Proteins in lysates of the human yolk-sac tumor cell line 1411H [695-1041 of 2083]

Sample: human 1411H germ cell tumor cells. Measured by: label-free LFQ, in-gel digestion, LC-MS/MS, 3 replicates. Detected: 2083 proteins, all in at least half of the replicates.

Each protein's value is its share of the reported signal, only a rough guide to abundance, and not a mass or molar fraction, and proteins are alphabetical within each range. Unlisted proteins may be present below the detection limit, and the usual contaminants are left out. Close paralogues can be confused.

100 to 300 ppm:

* AAAS
* AATF
* ACADVL
* ACAT2
* ACSL3
* ACTR3
* ADAM10
* ANXA5
* AP1B1
* ARG2
* ARHGDIA
* ATP2B4
* B4DLN1, Mitochondrial dicarboxylate carrier
* BCAP31
* BPNT2
* CACYBP
* CAMK2D
* CAP1
* CCDC47
* CDH1
* CDK5RAP3
* CEBPZ
* CELF1
* CHCHD2/CHCHD2P9
* CHD4
* CLDN6
* CNOT1
* COPE
* CPNE3
* CPOX
* CPSF3
* CRNKL1
* CSTF1
* CTTN
* CYFIP1
* DAP3
* DDX21
* DDX46
* DDX56
* DHCR24
* DSTN
* DYNC1H1
* EIF2S1
* EIF3C/EIF3CL
* EIF3E
* EIF3G
* EIF3L
* ERMP1
* ESYT1
* FKBP10
* GAA
* GARS1
* GNL3
* GOLT1B
* GRSF1
* GTF3C1
* GTF3C3
* GTF3C4
* H1-10
* HLA-B
* HLA-C
* HNRNPLL
* IARS1
* IK
* KARS1
* KDELR2
* KPNA2
* KPNA4
* LAMTOR1
* LSR
* MACF1
* MAPRE1
* MARS1
* MCM2
* MCM3
* MCM6
* MDH1
* MRPL37
* MRTO4
* MTA1
* MTHFD2
* MYBBP1A
* MYL12A/MYL12B
* NCBP1
* NCOA5
* NDUFS1
* NECTIN2
* NNT
* NOC2L
* NOL6
* NOP58
* NRAS/KRAS/HRAS
* NSF
* NUP155
* NUP205
* NUP88
* NUP98
* P3H3
* PES1
* PLOD3
* POGZ
* POLDIP2
* POLR2A
* POLR2B
* PRPF4
* PSMA5
* PSMA6
* PSMA7
* PTK7
* QKI
* RAD21
* RAP2B
* RBM10
* RDX
* RPL17
* RPL27
* RPL27A
* RPL30
* RPLP2
* RPRD2
* RPS16
* RPS19
* RPS21
* RPS27/RPS27L
* RPS5
* RPS6
* RPS9
* RRP1B
* SALL1
* SARS2
* SCAF4
* SCAMP3
* SEC31A
* SEC63
* SELENOI
* SEPTIN7
* SF3B6
* SRP9
* SRPRB
* SUPT5H
* SURF4
* SYMPK
* TAF15
* TCERG1
* TCOF1
* THOC1
* TIMM50
* TMED7
* TNPO1
* TOMM20
* TRIM71
* TRMT10C
* UBTF
* USP39
* VARS1
* VAT1
* WDR1
* WDR18
* WDR36
* WDR43
* WDR5
* YWHAB
* ZCCHC3
* ZNF326

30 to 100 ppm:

* AARS2
* ABCD3
* ABHD12
* ACAD9
* ACTR1A
* ADD1
* AGK
* AIMP1
* ALDH4A1
* ANP32A
* ARF4
* ATP5ME
* ATP5MF
* ATP6V0D1
* ATP6V1B2
* CBX5
* CENPV
* CHAMP1
* CLPP
* CLPTM1
* CNBP
* CNN3
* CNP
* CPD
* CRKL
* CSTF2T
* CTSA
* DDX18
* DNASE2
* EBNA1BP2
* EIF5A/EIF5AL1
* EMC2
* EMC7
* EPPK1
* ERLIN2
* EXOSC10
* EXOSC3
* EXOSC4
* FAM136A
* FBLN2
* FKBP3
* FKBP4
* FLII
* FMNL2/FMNL3
* GALC
* GBA1
* GCDH
* GIGYF2
* GNAS
* GSN
* GTF3C2
* H2AX/H2AC1
* HACL1
* HDAC2
* HMGCL
* IDH3B
* IKBIP
* ITGAV
* KDM1A
* LARS2
* LIG3
* LUC7L3
* MACROD1
* MAGT1
* MCM7
* ME2
* MIX23
* MRC2
* MRPL15
* MRPL38
* MRPS23
* MRPS27
* MTCH2
* MTX2
* NAGA
* NAPA
* NASP
* NDUFB10
* NDUFS3
* NHP2
* NLN
* NUP133
* NUP214
* NUP35
* OSBP
* PARK7
* PDCD11
* PDCD6IP
* PGM1
* PHF5A
* PKP2
* PLOD2
* POLDIP3
* POLR2H
* PPP2CA/PPP2CB
* PRPF31
* PRSS8
* PSAT1
* PSMA2
* PSMA3
* PSMA4
* PSMB1
* PSMB4
* PSMB6
* PSMC2
* PSMD1
* PTGES2
* PTGR1
* PTPN1
* PWP1
* PWP2
* QARS1
* RAB25
* RAB3B
* RAB3D
* RAB5A
* RAD23B
* RBM12B
* RBM22
* RDH11
* RFX1
* RPA1
* RPL18
* RPL23A
* RPRD1B
* RPS17
* RPS25
* RPS26/RPS26P11
* RPS28
* RRAS2
* RRS1
* RTRAF
* SAFB2
* SALL4
* SAMM50
* SCARB2
* SDF4
* SEC13
* SEC61B
* SEH1L
* SERBP1
* SET/SETSIP
* SGPL1
* SMARCB1
* SMARCD1
* SNAP23
* SNRPB2
* SPCS2
* SPCS3
* SPNS1
* SRP14
* SRP68
* SRP72
* STT3A
* STX12
* SUCLA2
* THOC2
* THOC6
* TIMM9
* TJP1
* TM9SF3
* TMCO1
* TMEM214
* TMT1B
* TMX2
* TPP2
* UQCRFS1/UQCRFS1P1
* USO1
* UTP15
* UTP4
* VAMP3/VAMP2
* VPS35
* WDHD1
* WDR3
* WDR74
* XXYLT1
* YARS2
* YEATS4
* ZC3H14
* ZC3H18
* ZFR
* ZMPSTE24
* ZNF207